Title: fancd2, FA complementation group D2, Danio rerio

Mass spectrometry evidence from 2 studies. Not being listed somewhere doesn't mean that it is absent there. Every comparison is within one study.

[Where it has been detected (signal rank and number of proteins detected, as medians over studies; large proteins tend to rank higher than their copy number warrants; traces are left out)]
  PAC2 cells: rank 2900 of 6400 (1 study)
  sperm: rank 2500 of 4700 (1 study)

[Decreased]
  zebrafish PAC2 embryonic cell line cultured cells; day 14 (stationary phase) vs day 8 (exponential phase): 3.7× (n=4)
  zebrafish PAC2 embryonic cell line cultured cells; day 28 (late stationary phase) vs day 4 (early exponential phase): 5.2× (n=3)
  zebrafish PAC2 embryonic cell line cultured cells; day 18 (early stationary phase) vs day 7 (mid-exponential phase): 4.3× (n=3)